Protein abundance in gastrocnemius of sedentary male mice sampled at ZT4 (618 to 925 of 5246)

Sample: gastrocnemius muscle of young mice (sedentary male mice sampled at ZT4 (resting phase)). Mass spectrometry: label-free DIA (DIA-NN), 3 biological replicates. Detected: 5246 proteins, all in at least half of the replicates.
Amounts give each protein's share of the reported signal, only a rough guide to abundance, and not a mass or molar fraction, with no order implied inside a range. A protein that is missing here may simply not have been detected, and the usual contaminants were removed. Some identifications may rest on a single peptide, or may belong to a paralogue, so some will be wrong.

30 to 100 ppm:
Gene	Protein id	Name
Aamdc	Q8R0P4	Mth938 domain-containing protein
Abhd11	Q8K4F5	sn-1-specific diacylglycerol lipase ABHD11
Abhd16a	Q9Z1Q2	Phosphatidylserine lipase ABHD16A
Acadsb	Q9DBL1	Short/branched chain specific acyl-CoA dehydrogenase, mitochondrial
Aco1	P28271	Cytoplasmic aconitate hydratase
Acox1	Q9R0H0	Peroxisomal acyl-coenzyme A oxidase 1
Acsl6	Q91WC3	Long-chain-fatty-acid--CoA ligase 6
Actg2	A0A0U1RQ96	Actin, gamma 2, smooth muscle, enteric
Actr1a	P61164	Alpha-centractin
Adh1	P00329	Alcohol dehydrogenase 1
Agpat1	A0A0R4J263	1-acyl-sn-glycerol-3-phosphate acyltransferase
Aifm1	Q9Z0X1	Apoptosis-inducing factor 1, mitochondrial
Aimp1	P31230	Aminoacyl tRNA synthase complex-interacting multifunctional protein 1
Aimp2	Q8R010	Aminoacyl tRNA synthase complex-interacting multifunctional protein 2
Akr1b7	P21300	Aldo-keto reductase family 1 member B7
Akr7a2	Q8CG76	Aflatoxin B1 aldehyde reductase member 2
Ambp	Q07456	Protein AMBP
Amd2/Amd1	D3Z6H8	S-adenosylmethionine decarboxylase proenzyme 2
Ankrd2	Q9WV06	Ankyrin repeat domain-containing protein 2
Apob	E9Q414	Apolipoprotein B-100
Aprt	P08030	Adenine phosphoribosyltransferase
Arf1	P84078	ADP-ribosylation factor 1
Arf5	P84084	ADP-ribosylation factor 5
Armt1	A6H630	Damage-control phosphatase ARMT1
Aspn	Q99MQ4	Asporin
Asrgl1	Q8C0M9	Isoaspartyl peptidase/L-asparaginase
Atic	Q9CWJ9	Bifunctional purine biosynthesis protein ATIC
Atp1b2	P14231	Sodium/potassium-transporting ATPase subunit beta-2
Atp1b3	P97370	Sodium/potassium-transporting ATPase subunit beta-3
Atp2a2	O55143	Sarcoplasmic/endoplasmic reticulum calcium ATPase 2
Bag3	Q9JLV1	BAG family molecular chaperone regulator 3
Bcat2	O35855	Branched-chain-amino-acid aminotransferase, mitochondrial
Bgn	P28653	Biglycan
Blvrb	Q923D2	Flavin reductase (NADPH)
Bpgm	P15327	Bisphosphoglycerate mutase
Bphl	Q8R164	Serine hydrolase BPHL
Ca1	P13634	Carbonic anhydrase 1
Ca2	P00920	Carbonic anhydrase 2
Cacnb3	P54285	Voltage-dependent L-type calcium channel subunit beta-3
Calr	P14211	Calreticulin
Cand1	Q6ZQ38	Cullin-associated NEDD8-dissociated protein 1
Capns1	O88456	Calpain small subunit 1
Casq2	O09161	Calsequestrin-2
Cbr1	P48758	Carbonyl reductase [NADPH] 1
Ccdc6	D3YZP9	Coiled-coil domain-containing protein 6
Cct3	P80318	T-complex protein 1 subunit gamma
Cct4	P80315	T-complex protein 1 subunit delta
Cct5	P80316	T-complex protein 1 subunit epsilon
Cct6a	P80317	T-complex protein 1 subunit zeta
Cdc42	P60766	Cell division control protein 42 homolog
Cfl1	P18760	Cofilin-1
Chchd2	Q9D1L0	Coiled-coil-helix-coiled-coil-helix domain-containing protein 2
Chpt1	Q8C025	Cholinephosphotransferase 1
Cltc	Q68FD5	Clathrin heavy chain 1
Cluh	A0A0R4J140	Clustered mitochondria protein homolog
Cnbp	P53996	CCHC-type zinc finger nucleic acid binding protein
Col15a1	O35206	Collagen alpha-1(XV) chain
Cops2	P61202	COP9 signalosome complex subunit 2
Coq10a	A0A1W2P7G5	Coenzyme Q-binding protein COQ10 homolog B, mitochondrial
Coq6	Q8R1S0	Ubiquinone biosynthesis monooxygenase COQ6, mitochondrial
Cr1l	Q64735	Complement component receptor 1-like protein
Crot	Q9DC50	Peroxisomal carnitine O-octanoyltransferase
Csnk1a1	Q8BK63	Casein kinase I isoform alpha
Ctsb	P10605	Cathepsin B
Cyb5r1	Q9DB73	NADH-cytochrome b5 reductase 1
Dars2	Q8BIP0	Aspartate--tRNA ligase, mitochondrial
Ddx39b	Q9Z1N5	Spliceosome RNA helicase Ddx39b
Ddx3y	Q62095	ATP-dependent RNA helicase DDX3Y
Dhrs1	Q99L04	Dehydrogenase/reductase SDR family member 1
Dhrs4	Q99LB2	Dehydrogenase/reductase SDR family member 4
Dmac1	Q9CQ00	Distal membrane-arm assembly complex protein 1
Dmd	P11531	Dystrophin
Dnaja2	Q9QYJ0	DnaJ homolog subfamily A member 2
Dnajc19	Q9CQV7	Mitochondrial import inner membrane translocase subunit TIM14
Dnm1l	Q8K1M6	Dynamin-1-like protein
Dpp3	Q99KK7	Dipeptidyl peptidase 3
Dst	S4R1P5	Dystonin
Dstn	Q9R0P5	Destrin
Dusp23	Q6NT99	Dual specificity protein phosphatase 23
Dusp29	Q8BK84	Dual specificity phosphatase 29
Ech1	O35459	Delta(3,5)-Delta(2,4)-dienoyl-CoA isomerase, mitochondrial
Eef1b	O70251	Elongation factor 1-beta
Ehd1	Q9WVK4	EH domain-containing protein 1
Eif3f	Q9DCH4	Eukaryotic translation initiation factor 3 subunit F
Eif4g1	E9PVC5	Eukaryotic translation initiation factor 4, gamma 1
Elob	P62869	Elongin-B
Eloc	P83940	Elongin-C
Entpd2	O55026	Ectonucleoside triphosphate diphosphohydrolase 2
Fam162a	Q9D6U8	Protein FAM162A
Fasn	P19096	Fatty acid synthase
Fech	P22315	Ferrochelatase, mitochondrial
Fis1	Q9CQ92	Mitochondrial fission 1 protein
Flna	Q8BTM8	Filamin-A
Fundc2	Q9D6K8	FUN14 domain-containing protein 2
Fxyd1	Q9Z239	Phospholemman
Gars1	Q9CZD3	Glycine--tRNA ligase
Gart	Q64737	Trifunctional purine biosynthetic protein adenosine-3
Gc	P21614	Vitamin D-binding protein
Gdi1	P50396	Rab GDP dissociation inhibitor alpha
Glod4	Q9CPV4	Glyoxalase domain-containing protein 4
Glud1	P26443	Glutamate dehydrogenase 1, mitochondrial
Gmpr	Q9DCZ1	GMP reductase 1
Gna13	P27601	Guanine nucleotide-binding protein subunit alpha-13
Gnas	P63094	Guanine nucleotide-binding protein G(s) subunit alpha isoforms short
Gnb1	P62874	Guanine nucleotide-binding protein G(I)/G(S)/G(T) subunit beta-1
Gnb4	P29387	Guanine nucleotide-binding protein subunit beta-4
Gpc1	Q9QZF2	Glypican-1
Gpx3	P46412	Glutathione peroxidase 3
Gsn	P13020	Gelsolin
Gstk1	Q9DCM2	Glutathione S-transferase kappa 1
Gsto1	O09131	Glutathione S-transferase omega-1
Hars2	Q99KK9	Histidine--tRNA ligase, mitochondrial
Hibch	Q8QZS1	3-hydroxyisobutyryl-CoA hydrolase, mitochondrial
Hint2	Q9D0S9	Adenosine 5'-monophosphoramidase HINT2
Hmgn2	P09602	Non-histone chromosomal protein HMG-17
Hnrnpk	Q3TL71	Heterogeneous nuclear ribonucleoprotein K
Hsd17b10	Q99N15	3-hydroxyacyl-CoA dehydrogenase type-2
Hspa12b	Q9CZJ2	Heat shock 70 kDa protein 12B
Hspb7	P35385	Heat shock protein beta-7
Hspg2	E9PZ16	Basement membrane-specific heparan sulfate proteoglycan core protein
Igfn1	Q3KNY0	Immunoglobulin-like and fibronectin type III domain-containing protein 1
Isoc2a	P85094	Isochorismatase domain-containing protein 2A
Itga6	Q8CC06	Integrin alpha-6
Itgav	P43406	Integrin alpha-V
Josd2	Q9CR30	Josephin-2
Klhl31	G3X9D8	Kelch-like protein 31
Klk1b1	P00755	Kallikrein 1-related peptidase b1
Kng1	O08677	Kininogen-1
Kpna3	O35344	Importin subunit alpha-4
Lama2	Q60675	Laminin subunit alpha-2
Lap3	Q9CPY7	Cytosol aminopeptidase
Letm1	Q9Z2I0	Mitochondrial proton/calcium exchanger protein
Lrrc20	Q8CI70	Leucine-rich repeat-containing protein 20
Lta4h	P24527	Leukotriene A-4 hydrolase
Macroh2a1	Q9QZQ8	Core histone macro-H2A.1
Manf	Q9CXI5	Mesencephalic astrocyte-derived neurotrophic factor
Maoa	Q64133	Amine oxidase [flavin-containing] A
Map2k6	P70236	Dual specificity mitogen-activated protein kinase kinase 6
Mapk1	P63085	Mitogen-activated protein kinase 1
Mapk3	Q63844	Mitogen-activated protein kinase 3
Mfap5	Q9QZJ6	Microfibrillar-associated protein 5
Mix23	Q8R3Q6	Protein MIX23
Mpst	Q99J99	3-mercaptopyruvate sulfurtransferase
Mrps34	Q9JIK9	Small ribosomal subunit protein mS34
Mrps5	Q99N87	Small ribosomal subunit protein uS5m
Mstn	O08689	Growth/differentiation factor 8
Mt-Cyb	P00158	Cytochrome b
Mtap	Q9CQ65	S-methyl-5'-thioadenosine phosphorylase
Myh7b	A2AQP0	Myosin-7B
Myh9	Q8VDD5	Myosin-9
Myom3	A2ABU4	Myomesin-3
Mypn	Q5DTJ9	Myopalladin
Nae1	Q8VBW6	NEDD8-activating enzyme E1 regulatory subunit
Nap1l4	Q78ZA7	Nucleosome assembly protein 1-like 4
Nars1	Q8BP47	Asparagine--tRNA ligase, cytoplasmic
Naxe	Q8K4Z3	NAD(P)H-hydrate epimerase
Nck1	Q99M51	SH2/SH3 adapter protein Nck1
Nedd4	P46935	E3 ubiquitin-protein ligase NEDD4
Nedd8	P29595	Ubiquitin-like protein NEDD8
Nol3	Q9D1X0	Nucleolar protein 3
Nt5c3a	Q9D020	Cytosolic 5'-nucleotidase 3A
Otub1	Q7TQI3	Ubiquitin thioesterase OTUB1
Oxr1	E9Q0A7	Oxidation resistance protein 1
Oxsr1	Q6P9R2	Serine/threonine-protein kinase OSR1
Pa2g4	P50580	Proliferation-associated protein 2G4
Pabpc4	Q6PHQ9	Polyadenylate-binding protein
Pam16	Q9CQV1	Mitochondrial import inner membrane translocase subunit TIM16
Pbxip1	Q3TVI8	Pre-B-cell leukemia transcription factor-interacting protein 1
Pc	Q05920	Pyruvate carboxylase, mitochondrial
Pcbp1	P60335	Poly(rC)-binding protein 1
Pcca	Q91ZA3	Propionyl-CoA carboxylase alpha chain, mitochondrial
Pccb	Q99MN9	Propionyl-CoA carboxylase beta chain, mitochondrial
Pdcd5	P56812	Programmed cell death protein 5
Pdia3	P27773	Protein disulfide-isomerase A3
Pdk2	Q9JK42	[Pyruvate dehydrogenase (acetyl-transferring)] kinase isozyme 2, mitochondrial
Pdp1	Q3UV70	[Pyruvate dehydrogenase [acetyl-transferring]]-phosphatase 1, mitochondrial
Pdpr	Q7TSQ8	Pyruvate dehydrogenase phosphatase regulatory subunit, mitochondrial
Pfdn6	Q03958	Prefoldin subunit 6
Pfkfb1	P70266	6-phosphofructo-2-kinase/fructose-2,6-bisphosphatase 1
Pgam1	Q9DBJ1	Phosphoglycerate mutase 1
Phospho1	Q8R2H9	Phosphoethanolamine/phosphocholine phosphatase
Plin3	Q9DBG5	Perilipin-3
Plin4	A0A571BEC9	Perilipin-4
Poldip2	Q91VA6	Polymerase delta-interacting protein 2
Pon3	Q62087	Serum paraoxonase/lactonase 3
Ppa1	Q9D819	Inorganic pyrophosphatase
Ppib	P24369	Peptidyl-prolyl cis-trans isomerase B
Ppp1r3a	Q99MR9	Protein phosphatase 1 regulatory subunit 3A
Ppp2r2a	Q6P1F6	Serine/threonine-protein phosphatase 2A 55 kDa regulatory subunit B alpha isoform
Ppp2r3a	G3X9E8	Protein phosphatase 2, regulatory subunit B'', alpha
Ppp3ca	P63328	Protein phosphatase 3 catalytic subunit alpha
Ppp3cb	A0A6B9EQU3	Serine/threonine-protein phosphatase
Prkaa2	Q8BRK8	5'-AMP-activated protein kinase catalytic subunit alpha-2
Prps1	Q9D7G0	Ribose-phosphate pyrophosphokinase 1
Prps1l1	Q8C5R8	ribose-phosphate diphosphokinase
Prps2	Q9CS42	Ribose-phosphate pyrophosphokinase 2
Prx	E9QQ57	Periaxin
Psap	Q61207	Prosaposin
Psmc1	P62192	26S proteasome regulatory subunit 4
Psmc2	P46471	26S proteasome regulatory subunit 7
Psmc5	P62196	26S proteasome regulatory subunit 8
Psmc6	P62334	26S proteasome regulatory subunit 10B
Psmd1	Q3TXS7	26S proteasome non-ATPase regulatory subunit 1
Psmd11	Q8BG32	26S proteasome non-ATPase regulatory subunit 11
Psmd12	Q9D8W5	26S proteasome non-ATPase regulatory subunit 12
Psmd13	Q9WVJ2	26S proteasome non-ATPase regulatory subunit 13
Psmd2	Q8VDM4	26S proteasome non-ATPase regulatory subunit 2
Psmd3	P14685	26S proteasome non-ATPase regulatory subunit 3
Psmd4	Q3ULG4	26S proteasome non-ATPase regulatory subunit 4
Ptpn11	P35235	Tyrosine-protein phosphatase non-receptor type 11
Pura	P42669	Transcriptional activator protein Pur-alpha
Pzp	Q61838	Pregnancy zone protein
Q61649	Q61649	Alpha-globin mRNA
Q9CY06	Q9CY06	Globin domain-containing protein
Rab11b	P46638	Ras-related protein Rab-11B
Rab11fip5	Q8R361	Rab11 family-interacting protein 5
Rab1a	P62821	Ras-related protein Rab-1A
Rab1b	Q9D1G1	Ras-related protein Rab-1B
Rab2a	P53994	Ras-related protein Rab-2A
Rab5a	Q9CQD1	Ras-related protein Rab-5A
Rab6a	P35279	Ras-related protein Rab-6A
Rab7a	P51150	Ras-related protein Rab-7a
Rbbp4	Q60972	Histone-binding protein RBBP4
Rdx	P26043	Radixin
Rmnd1	Q8CI78	Required for meiotic nuclear division protein 1 homolog
Rpia	P47968	Ribose-5-phosphate isomerase
Rpl10a	A0A3B2WBL1	Ribosomal protein
Rpl13	P47963	Large ribosomal subunit protein eL13
Rpl14	Q9CR57	Large ribosomal subunit protein eL14
Rpl15	Q9CZM2	Large ribosomal subunit protein eL15
Rpl17	Q9CPR4	Large ribosomal subunit protein uL22
Rpl19	P84099	Large ribosomal subunit protein eL19
Rpl21	O09167	Large ribosomal subunit protein eL21
Rpl22	P67984	Large ribosomal subunit protein eL22
Rpl23	P62830	Large ribosomal subunit protein uL14
Rpl24	Q8BP67	Large ribosomal subunit protein eL24
Rpl27a	P14115	Large ribosomal subunit protein uL15
Rpl29	P47915	Large ribosomal subunit protein eL29
Rpl31	P62900	Large ribosomal subunit protein eL31
Rpl35	Q6ZWV7	Large ribosomal subunit protein uL29
Rpl38	Q9JJI8	Large ribosomal subunit protein eL38
Rpl3l	E9PWZ3	Large ribosomal subunit protein uL3-like
Rpl5	P47962	Large ribosomal subunit protein uL18
Rpl7a	P12970	Large ribosomal subunit protein eL8
Rpn1	Q91YQ5	Dolichyl-diphosphooligosaccharide--protein glycosyltransferase subunit 1
Rps14	P62264	Small ribosomal subunit protein uS11
Rps23	P62267	Small ribosomal subunit protein uS12
Rps26	P62855	Small ribosomal subunit protein eS26
Rps27	Q6ZWU9	Small ribosomal subunit protein eS27
Rps29	P62274	Small ribosomal subunit protein uS14
Rps3a	P97351	Small ribosomal subunit protein eS1
Rps8	P62242	Small ribosomal subunit protein eS8
Rrbp1	Q99PL5	Ribosome-binding protein 1
S100a10	P08207	Protein S100-A10
S100b	P50114	Protein S100-B
Sacm1l	Q9EP69	Phosphatidylinositol-3-phosphatase SAC1
Scn4b	Q7M729	Sodium channel regulatory subunit beta-4
Scrn2	Q8VCA8	Secernin-2
Serpinh1	P19324	Serpin H1
Sgcd	P82347	Delta-sarcoglycan
Sgcg	P82348	Gamma-sarcoglycan
Skic3	F8VPK0	Superkiller complex protein 3
Skp1	Q9WTX5	S-phase kinase-associated protein 1
Slc25a20	Q9Z2Z6	Mitochondrial carnitine/acylcarnitine carrier protein
Slc25a5	P51881	ADP/ATP translocase 2
Slc37a4	A0A1L1SUI3	Solute carrier family 37 (glucose-6-phosphate transporter), member 4
Slmap	Q3URD3	Sarcolemmal membrane-associated protein
Sms	P97355	Spermine synthase
Sntb1	Q99L88	Beta-1-syntrophin
Sorbs3	Q9R1Z8	Vinexin
Speg	E9QQ25	Striated muscle-specific serine/threonine-protein kinase
Sptb	Q3UGY4	Spectrin beta chain
Sptbn1	Q62261	Spectrin beta chain, non-erythrocytic 1
Sqor	Q9R112	Sulfide:quinone oxidoreductase, mitochondrial
Srsf1	Q6PDM2	Serine/arginine-rich splicing factor 1
Stbd1	Q8C7E7	Starch-binding domain-containing protein 1
Stim1	P70302	Stromal interaction molecule 1
Sumo2	P61957	Small ubiquitin-related modifier 2
Svil	Q8K4L3	Supervillin
Syncrip	A0A0R4J259	Heterogeneous nuclear ribonucleoprotein Q
Synpo	E9Q3E2	Synaptopodin
Sypl1	O09117	Synaptophysin-like protein 1
Sypl2	O89104	Synaptophysin-like protein 2
Tagln	P37804	Transgelin
Taldo1	Q93092	Transaldolase
Tcp1	P11983	T-complex protein 1 subunit alpha
Timm13	P62075	Mitochondrial import inner membrane translocase subunit Tim13
Tmed10	Q9D1D4	Transmembrane emp24 domain-containing protein 10
Tmem109	Q3UBX0	Voltage-gated monoatomic cation channel TMEM109
Tmem11	Q8BK08	Transmembrane protein 11, mitochondrial
Tmsb4x	P20065	Thymosin beta-4
Tnnt1	O88346	Troponin T, slow skeletal muscle
Tns1	E9Q0S6	Tensin-1
Tom1	O88746	Target of Myb1 membrane trafficking protein
Tppp3	Q9CRB6	Tubulin polymerization-promoting protein family member 3
Tubb3	Q9ERD7	Tubulin beta-3 chain
Txndc17	Q9CQM5	Thioredoxin domain-containing protein 17
Ube2d1	P61080	Ubiquitin-conjugating enzyme E2 D1
Ube2m	P61082	NEDD8-conjugating enzyme Ubc12
Ubr4	A2AN08	E3 ubiquitin-protein ligase UBR4
Unc45b	Q8CGY6	Protein unc-45 homolog B
Usp14	Q9JMA1	Ubiquitin carboxyl-terminal hydrolase 14
Usp5	P56399	Ubiquitin carboxyl-terminal hydrolase 5
Vcl	Q64727	Vinculin
Vps13c	Q8BX70	Intermembrane lipid transfer protein VPS13C
Wars1	Q3U6U7	Tryptophan--tRNA ligase, cytoplasmic
Xirp1	A0A571BDS0	
Xirp2	A0A5F8MPR4	Xin actin-binding repeat containing 2